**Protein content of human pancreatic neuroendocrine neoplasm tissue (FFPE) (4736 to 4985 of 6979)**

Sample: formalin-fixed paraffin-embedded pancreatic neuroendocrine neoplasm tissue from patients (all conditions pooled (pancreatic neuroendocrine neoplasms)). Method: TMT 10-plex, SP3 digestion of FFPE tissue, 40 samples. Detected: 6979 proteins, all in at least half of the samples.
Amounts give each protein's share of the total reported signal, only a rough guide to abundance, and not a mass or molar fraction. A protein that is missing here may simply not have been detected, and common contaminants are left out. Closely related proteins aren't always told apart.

Numb-like protein (NUMBL) [Q9Y6R0]: 17 ppm; Calcineurin B homologous protein 3 (TESC) [Q96BS2]: 17 ppm; Two pore channel protein 1 (TPCN1) [Q9ULQ1]: 17 ppm; Phenylalanine--tRNA ligase, mitochondrial (FARS2) [O95363]: 17 ppm; NHL repeat-containing protein 3 (NHLRC3) [Q5JS37]: 17 ppm; Retinol dehydrogenase 13 (RDH13) [Q8NBN7]: 17 ppm; DnaJ homolog subfamily C member 21 (DNAJC21) [Q5F1R6]: 17 ppm; Baculoviral IAP repeat-containing protein 2 (BIRC2) [Q13490]: 17 ppm; Ribosomal protein eS27-like (RPS27L) [Q71UM5]: 17 ppm; Uncharacterized protein KIAA1671 (KIAA1671) [Q9BY89]: 17 ppm; Chaperone Ric-8B (RIC8B) [Q9NVN3]: 17 ppm; Membrane-associated guanylate kinase, WW and PDZ domain-containing protein 2 (MAGI2) [Q86UL8]: 17 ppm; Uracil phosphoribosyltransferase homolog (UPRT) [Q96BW1]: 17 ppm; Calcineurin B homologous protein 1 (CHP1) [Q99653]: 17 ppm; E3 ubiquitin-protein ligase HERC2 (HERC2) [O95714]: 17 ppm; TGF-beta-activated kinase 1 and MAP3K7-binding protein 1 (TAB1) [Q15750]: 17 ppm; Arylsulfatase L (ARSL) [P51690]: 17 ppm; Histone-lysine N-methyltransferase SETD7 (SETD7) [Q8WTS6]: 17 ppm; Polypeptide N-acetylgalactosaminyltransferase 12 (GALNT12) [Q8IXK2]: 17 ppm; Alanine aminotransferase 2 (GPT2) [Q8TD30]: 17 ppm; Telomeric repeat-binding factor 2 (TERF2) [Q15554]: 17 ppm; Exosome complex component RRP40 (EXOSC3) [Q9NQT5]: 17 ppm; Disheveled-associated activator of morphogenesis 1 (DAAM1) [Q9Y4D1]: 17 ppm; Mediator of RNA polymerase II transcription subunit 23 (MED23) [Q9ULK4]: 17 ppm; Selenoprotein S (SELENOS) [Q9BQE4]: 17 ppm; M-phase phosphoprotein 8 (MPHOSPH8) [Q99549]: 17 ppm.
ADP-ribose glycohydrolase MACROD1 (MACROD1) [Q9BQ69]: 17 ppm; Septin-4 (SEPTIN4) [O43236]: 17 ppm; Autophagy-related protein 16-1 (ATG16L1) [Q676U5]: 17 ppm; Sorting nexin-17 (SNX17) [Q15036]: 17 ppm; Peptide-N(4)-(N-acetyl-beta-glucosaminyl)asparagine amidase (NGLY1) [Q96IV0]: 17 ppm; Integrin alpha-5 (ITGA5) [P08648]: 17 ppm; Histone chaperone ASF1A (ASF1A) [Q9Y294]: 17 ppm; Sodium-dependent phosphate transporter 2 (SLC20A2) [Q08357]: 17 ppm; Ubiquitin-ribosomal protein eL40 fusion protein (UBA52) [P62987]: 17 ppm; Cdc42 effector protein 1 (CDC42EP1) [Q00587]: 17 ppm; Trafficking protein particle complex subunit 14 (TRAPPC14) [Q8WVR3]: 17 ppm; Beta-adducin (ADD2) [P35612]: 17 ppm; Kelch repeat and BTB domain-containing protein 11 (KBTBD11) [O94819]: 17 ppm; Neurobeachin-like protein 2 (NBEAL2) [Q6ZNJ1]: 17 ppm; Heme A synthase COX15 (COX15) [Q7KZN9]: 17 ppm; Ribosomal protein uL30-like (RPL7L1) [Q6DKI1]: 17 ppm; Polyunsaturated fatty acid 5-lipoxygenase (ALOX5) [P09917]: 17 ppm; YY1-associated factor 2 (YAF2) [Q8IY57]: 17 ppm; HLA class II histocompatibility antigen, DP alpha 1 chain (HLA-DPA1) [P20036]: 17 ppm; Arachidonate 5-lipoxygenase-activating protein (ALOX5AP) [P20292]: 16 ppm; E3 ubiquitin-protein ligase NEDD4-like (NEDD4L) [Q96PU5]: 16 ppm; Zinc finger B-box domain-containing protein 1 (ZBBX) [A8MT70]: 16 ppm; Sperm-associated antigen 1 (SPAG1) [Q07617]: 16 ppm; Triacylglycerol hydrolase DDHD2 (DDHD2) [O94830]: 16 ppm; Cochlin (COCH) [O43405]: 16 ppm; Phosphatidate cytidylyltransferase 1 (CDS1) [Q92903]: 16 ppm.
Translocating chain-associated membrane protein 1 (TRAM1) [Q15629]: 16 ppm; Cytochrome c oxidase assembly factor 6 homolog (COA6) [Q5JTJ3]: 16 ppm; E3 ubiquitin-protein ligase UBR1 (UBR1) [Q8IWV7]: 16 ppm; Dr1-associated corepressor (DRAP1) [Q14919]: 16 ppm; Ras-related C3 botulinum toxin substrate 3 (RAC3) [P60763]: 16 ppm; Splicing regulator SDE2 (SDE2) [Q6IQ49]: 16 ppm; Transcription initiation factor TFIID subunit 7 (TAF7) [Q15545]: 16 ppm; Guanine nucleotide exchange protein SMCR8 (SMCR8) [Q8TEV9]: 16 ppm; Serine/threonine-protein phosphatase 2B catalytic subunit beta isoform (PPP3CB) [P16298]: 16 ppm; Polyunsaturated fatty acid lipoxygenase ALOX15 (ALOX15) [P16050]: 16 ppm; Alcohol dehydrogenase 6 (ADH6) [P28332]: 16 ppm; Protein farnesyltransferase/geranylgeranyltransferase type-1 subunit alpha (FNTA) [P49354]: 16 ppm; Syntaphilin (SNPH) [O15079]: 16 ppm; Cadherin-2 (CDH2) [P19022]: 16 ppm; Intraflagellar transport protein 122 homolog (IFT122) [Q9HBG6]: 16 ppm; Follistatin-related protein 4 (FSTL4) [Q6MZW2]: 16 ppm; Tetraspanin-7 (TSPAN7) [P41732]: 16 ppm; Peroxisomal 2,4-dienoyl-CoA reductase [(3E)-enoyl-CoA-producing] (DECR2) [Q9NUI1]: 16 ppm; Ran-binding protein 10 (RANBP10) [Q6VN20]: 16 ppm; NEDD4-binding protein 1 (N4BP1) [O75113]: 16 ppm; Large ribosomal subunit protein mL51 (MRPL51) [Q4U2R6]: 16 ppm; Protein arginine N-methyltransferase 3 (PRMT3) [O60678]: 16 ppm; Glutamate-rich WD repeat-containing protein 1 (GRWD1) [Q9BQ67]: 16 ppm; U3 small nucleolar RNA-associated protein 18 homolog (UTP18) [Q9Y5J1]: 16 ppm; BET1-like protein (BET1L) [Q9NYM9]: 16 ppm; Lysyl oxidase homolog 2 (LOXL2) [Q9Y4K0]: 16 ppm.
DNA polymerase delta subunit 3 (POLD3) [Q15054]: 16 ppm; CD276 antigen (CD276) [Q5ZPR3]: 16 ppm; Betaine--homocysteine S-methyltransferase 1 (BHMT) [Q93088]: 16 ppm; Upstream stimulatory factor 2 (USF2) [Q15853]: 16 ppm; Polyphosphoinositide phosphatase (FIG4) [Q92562]: 16 ppm; WD repeat-containing protein 5 (WDR5) [P61964]: 16 ppm; ELMO domain-containing protein 2 (ELMOD2) [Q8IZ81]: 16 ppm; E3 ubiquitin-protein ligase RNF14 (RNF14) [Q9UBS8]: 16 ppm; p21-activated protein kinase-interacting protein 1 (PAK1IP1) [Q9NWT1]: 16 ppm; PHD finger protein 3 (PHF3) [Q92576]: 16 ppm; Myosin-3 (MYH3) [P11055]: 16 ppm; TBC1 domain family member 23 (TBC1D23) [Q9NUY8]: 16 ppm; Esterase OVCA2 (OVCA2) [Q8WZ82]: 16 ppm; Pro-neuropeptide Y (NPY) [P01303]: 16 ppm; Collagen alpha-2(VIII) chain (COL8A2) [P25067]: 16 ppm; Sorting nexin-4 (SNX4) [O95219]: 16 ppm; Tetratricopeptide repeat protein 9A (TTC9) [Q92623]: 16 ppm; PRKR-interacting protein 1 (PRKRIP1) [Q9H875]: 16 ppm; Adhesion G protein-coupled receptor E5 (ADGRE5) [P48960]: 16 ppm; Protein mono-ADP-ribosyltransferase PARP10 (PARP10) [Q53GL7]: 16 ppm; Fucose-1-phosphate guanylyltransferase (FPGT) [O14772]: 16 ppm; F-box only protein 2 (FBXO2) [Q9UK22]: 16 ppm; CDGSH iron-sulfur domain-containing protein 3, mitochondrial (CISD3) [P0C7P0]: 16 ppm; COMM domain-containing protein 8 (COMMD8) [Q9NX08]: 16 ppm; Major facilitator superfamily domain-containing protein 10 (MFSD10) [Q14728]: 16 ppm; Matrix metalloproteinase-14 (MMP14) [P50281]: 16 ppm.
Platelet glycoprotein 4 (CD36) [P16671]: 16 ppm; RWD domain-containing protein 4 (RWDD4) [Q6NW29]: 16 ppm; T-cell immunomodulatory protein (ITFG1) [Q8TB96]: 16 ppm; CCAAT/enhancer-binding protein zeta (CEBPZ) [Q03701]: 16 ppm; AN1-type zinc finger protein 1 (ZFAND1) [Q8TCF1]: 16 ppm; CLK4-associating serine/arginine rich protein (CLASRP) [Q8N2M8]: 16 ppm; ADP-ribosylation factor 6 (ARF6) [P62330]: 16 ppm; ATP-binding cassette sub-family A member 2 (ABCA2) [Q9BZC7]: 16 ppm; TBC1 domain family member 4 (TBC1D4) [O60343]: 16 ppm; Pyruvate kinase PKLR (PKLR) [P30613]: 16 ppm; Kinesin heavy chain isoform 5A (KIF5A) [Q12840]: 16 ppm; Phosphatidate phosphatase LPIN3 (LPIN3) [Q9BQK8]: 16 ppm; CapZ-interacting protein (RCSD1) [Q6JBY9]: 16 ppm; B-cell CLL/lymphoma 7 protein family member C (BCL7C) [Q8WUZ0]: 16 ppm; Biogenesis of lysosome-related organelles complex 1 subunit 4 (BLOC1S4) [Q9NUP1]: 16 ppm; Polyhomeotic-like protein 3 (PHC3) [Q8NDX5]: 16 ppm; UPF0729 protein C18orf32 (C18orf32) [Q8TCD1]: 16 ppm; Protein furry homolog (FRY) [Q5TBA9]: 16 ppm; Pseudouridylate synthase 7 homolog (PUS7) [Q96PZ0]: 16 ppm; ADP-ribosylation factor-like protein 2 (ARL2) [P36404]: 16 ppm; La-related protein 1B (LARP1B) [Q659C4]: 15 ppm; Serine/threonine-protein kinase MRCK gamma (CDC42BPG) [Q6DT37]: 15 ppm; Golgi phosphoprotein 3-like (GOLPH3L) [Q9H4A5]: 15 ppm; Anion exchange protein 2 (SLC4A2) [P04920]: 15 ppm; Acireductone dioxygenase (ADI1) [Q9BV57]: 15 ppm; Suppressor of tumorigenicity 14 protein (ST14) [Q9Y5Y6]: 15 ppm.
Centrosomal protein of 78 kDa (CEP78) [Q5JTW2]: 15 ppm; Lactadherin (MFGE8) [Q08431]: 15 ppm; Death-associated protein kinase 1 (DAPK1) [P53355]: 15 ppm; Inosine-5'-monophosphate dehydrogenase 1 (IMPDH1) [P20839]: 15 ppm; Cadherin-5 (CDH5) [P33151]: 15 ppm; Vesicle-associated membrane protein 4 (VAMP4) [O75379]: 15 ppm; Secreted frizzled-related protein 3 (FRZB) [Q92765]: 15 ppm; CTTNBP2 N-terminal-like protein (CTTNBP2NL) [Q9P2B4]: 15 ppm; Transmembrane ascorbate-dependent reductase CYB561 (CYB561) [P49447]: 15 ppm; General transcription factor 3C polypeptide 5 (GTF3C5) [Q9Y5Q8]: 15 ppm; Disabled homolog 2-interacting protein (DAB2IP) [Q5VWQ8]: 15 ppm; Iron-responsive element-binding protein 2 (IREB2) [P48200]: 15 ppm; SURP and G-patch domain-containing protein 1 (SUGP1) [Q8IWZ8]: 15 ppm; Polymeric immunoglobulin receptor (PIGR) [P01833]: 15 ppm; E1A-binding protein p400 (EP400) [Q96L91]: 15 ppm; Genetic suppressor element 1 (GSE1) [Q14687]: 15 ppm; Aldo-keto reductase family 7 member A3 (AKR7A3) [O95154]: 15 ppm; Aladin (AAAS) [Q9NRG9]: 15 ppm; Chromodomain-helicase-DNA-binding protein 1 (CHD1) [O14646]: 15 ppm; Myeloid-associated differentiation marker (MYADM) [Q96S97]: 15 ppm; Inositol polyphosphate-5-phosphatase A (INPP5A) [Q14642]: 15 ppm; NAD(P)H oxidoreductase RTN4IP1, mitochondrial (RTN4IP1) [Q8WWV3]: 15 ppm; Ribonuclease H2 subunit B (RNASEH2B) [Q5TBB1]: 15 ppm; Zinc finger protein 830 (ZNF830) [Q96NB3]: 15 ppm; RNA 3'-terminal phosphate cyclase-like protein (RCL1) [Q9Y2P8]: 15 ppm; Transcription factor JunB (JUNB) [P17275]: 15 ppm.
Coiled-coil domain-containing protein 174 (CCDC174) [Q6PII3]: 15 ppm; Coordinator of PRMT5 and differentiation stimulator (COPRS) [Q9NQ92]: 15 ppm; Probable RNA-binding protein 19 (RBM19) [Q9Y4C8]: 15 ppm; Tubulin beta-2B chain (TUBB2B) [Q9BVA1]: 15 ppm; Adiponectin (ADIPOQ) [Q15848]: 15 ppm; Histone deacetylase 5 (HDAC5) [Q9UQL6]: 15 ppm; DNA polymerase beta (POLB) [P06746]: 15 ppm; Diamine oxidase [copper-containing] (AOC1) [P19801]: 15 ppm; TRAF-type zinc finger domain-containing protein 1 (TRAFD1) [O14545]: 15 ppm; Polyribonucleotide 5'-hydroxyl-kinase Clp1 (CLP1) [Q92989]: 15 ppm; Enoyl-CoA hydratase domain-containing protein 3, mitochondrial (ECHDC3) [Q96DC8]: 15 ppm; Nucleolar protein 3 (NOL3) [O60936]: 15 ppm; Multiple inositol polyphosphate phosphatase 1 (MINPP1) [Q9UNW1]: 15 ppm; E3 ubiquitin-protein ligase ZFP91 (ZFP91) [Q96JP5]: 15 ppm; Amyloid beta precursor like protein 1 (APLP1) [P51693]: 15 ppm; Carboxypeptidase M (CPM) [P14384]: 15 ppm; HLA class II histocompatibility antigen, DQ beta 1 chain (HLA-DQB1) [P01920]: 15 ppm; Pre-mRNA-splicing factor 38A (PRPF38A) [Q8NAV1]: 15 ppm; E3 ubiquitin-protein ligase RNF25 (RNF25) [Q96BH1]: 15 ppm; Syndecan-2 (SDC2) [P34741]: 15 ppm; Butyrophilin subfamily 2 member A1 (BTN2A1) [Q7KYR7]: 15 ppm; Cyclin-dependent kinase 6 (CDK6) [Q00534]: 15 ppm; ATP synthase subunit s, mitochondrial (DMAC2L) [Q99766]: 15 ppm; Ankyrin repeat domain-containing protein 13A (ANKRD13A) [Q8IZ07]: 15 ppm; T-complex protein 11-like protein 1 (TCP11L1) [Q9NUJ3]: 15 ppm; Protein strawberry notch homolog 1 (SBNO1) [A3KN83]: 15 ppm.
Regulator of MON1-CCZ1 complex (RMC1) [Q96DM3]: 15 ppm; CAP-Gly domain-containing linker protein 4 (CLIP4) [Q8N3C7]: 15 ppm; Pre-mRNA cleavage complex 2 protein Pcf11 (PCF11) [O94913]: 15 ppm; Serine/threonine-protein phosphatase PP1-gamma catalytic subunit (PPP1CC) [P36873]: 15 ppm; Anoctamin-6 (ANO6) [Q4KMQ2]: 15 ppm; Glycoprotein-N-acetylgalactosamine 3-beta-galactosyltransferase 1 (C1GALT1) [Q9NS00]: 15 ppm; Nuclear distribution protein nudE homolog 1 (NDE1) [Q9NXR1]: 15 ppm; Protein PTHB1 (BBS9) [Q3SYG4]: 15 ppm; Formylglycine-generating enzyme (SUMF1) [Q8NBK3]: 15 ppm; Pleckstrin homology domain-containing family F member 2 (PLEKHF2) [Q9H8W4]: 15 ppm; Normal mucosa of esophagus-specific gene 1 protein (NMES1) [Q9C002]: 15 ppm; Mitochondrial ribosome-associated GTPase 1 (MTG1) [Q9BT17]: 15 ppm; Epidermal growth factor receptor (EGFR) [P00533]: 15 ppm; Torsin-1B (TOR1B) [O14657]: 15 ppm; ATPase family AAA domain-containing protein 3B (ATAD3B) [Q5T9A4]: 15 ppm; Calpain-5 (CAPN5) [O15484]: 15 ppm; Integrator complex subunit 4 (INTS4) [Q96HW7]: 15 ppm; Myosin light chain 6B (MYL6B) [P14649]: 15 ppm; Glucose-fructose oxidoreductase domain-containing protein 2 (GFOD2) [Q3B7J2]: 15 ppm; Eukaryotic translation initiation factor 4E type 2 (EIF4E2) [O60573]: 15 ppm; E3 ubiquitin-protein ligase RING2 (RNF2) [Q99496]: 15 ppm; AF4/FMR2 family member 4 (AFF4) [Q9UHB7]: 15 ppm; Cytosolic endo-beta-N-acetylglucosaminidase (ENGASE) [Q8NFI3]: 15 ppm; Vacuolar ATPase assembly protein VMA12 (VMA12) [Q8N511]: 15 ppm; Collagen triple helix repeat-containing protein 1 (CTHRC1) [Q96CG8]: 14 ppm; Protein mono-ADP-ribosyltransferase PARP14 (PARP14) [Q460N5]: 14 ppm.
Protein FRG1 (FRG1) [Q14331]: 14 ppm; Cell adhesion molecule 4 (CADM4) [Q8NFZ8]: 14 ppm; Mediator of RNA polymerase II transcription subunit 1 (MED1) [Q15648]: 14 ppm; Tetraspanin-13 (TSPAN13) [O95857]: 14 ppm; Sex comb on midleg-like protein 2 (SCML2) [Q9UQR0]: 14 ppm; Heme oxygenase 1 (HMOX1) [P09601]: 14 ppm; Protein phosphatase 1H (PPM1H) [Q9ULR3]: 14 ppm; Mediator of RNA polymerase II transcription subunit 22 (MED22) [Q15528]: 14 ppm; Rabenosyn-5 (RBSN) [Q9H1K0]: 14 ppm; Pancreatic secretory granule membrane major glycoprotein GP2 (GP2) [P55259]: 14 ppm; Melanoma-associated antigen B2 (MAGEB2) [O15479]: 14 ppm; Nesprin-3 (SYNE3) [Q6ZMZ3]: 14 ppm; Smad nuclear-interacting protein 1 (SNIP1) [Q8TAD8]: 14 ppm; GPI inositol-deacylase (PGAP1) [Q75T13]: 14 ppm; Signal peptidase complex catalytic subunit SEC11C (SEC11C) [Q9BY50]: 14 ppm; Heat shock protein beta-8 (HSPB8) [Q9UJY1]: 14 ppm; Phosphatidylinositol-3-phosphate phosphatase MTMR1 (MTMR1) [Q13613]: 14 ppm; Transcription elongation factor A protein 3 (TCEA3) [O75764]: 14 ppm; Transcription factor ETV6 (ETV6) [P41212]: 14 ppm; Protein TASOR (TASOR) [Q9UK61]: 14 ppm; tRNA (adenine(58)-N(1))-methyltransferase catalytic subunit TRMT61A (TRMT61A) [Q96FX7]: 14 ppm; Cytosolic iron-sulfur assembly component 2A (CIAO2A) [Q9H5X1]: 14 ppm; Glia maturation factor gamma (GMFG) [O60234]: 14 ppm; Dihydroorotate dehydrogenase (quinone), mitochondrial (DHODH) [Q02127]: 14 ppm; Protein capicua homolog (CIC) [Q96RK0]: 14 ppm; Telomere length regulation protein TEL2 homolog (TELO2) [Q9Y4R8]: 14 ppm.
Pleckstrin homology domain-containing family A member 7 (PLEKHA7) [Q6IQ23]: 14 ppm; Ig kappa chain V-III region VH (P04434): 14 ppm; Protein ENL (MLLT1) [Q03111]: 14 ppm; Histone H1.1 (H1-1) [Q02539]: 14 ppm; E3 ubiquitin-protein ligase MIB1 (MIB1) [Q86YT6]: 14 ppm; Optic atrophy 3 protein (OPA3) [Q9H6K4]: 14 ppm; RAC-gamma serine/threonine-protein kinase (AKT3) [Q9Y243]: 14 ppm; Long-chain fatty acid transport protein 1 (SLC27A1) [Q6PCB7]: 14 ppm; Putative DENN domain-containing protein 10 B (DENND10P1) [Q6NSW5]: 14 ppm; GRB10-interacting GYF protein 1 (GIGYF1) [O75420]: 14 ppm; Oxidized purine nucleoside triphosphate hydrolase (NUDT1) [P36639]: 14 ppm; Transmembrane protein 184B (TMEM184B) [Q9Y519]: 14 ppm; Collagen alpha-1(X) chain (COL10A1) [Q03692]: 14 ppm; Cytoplasmic polyadenylation element-binding protein 4 (CPEB4) [Q17RY0]: 14 ppm; Condensin complex subunit 2 (NCAPH) [Q15003]: 14 ppm; Intercellular adhesion molecule 3 (ICAM3) [P32942]: 14 ppm.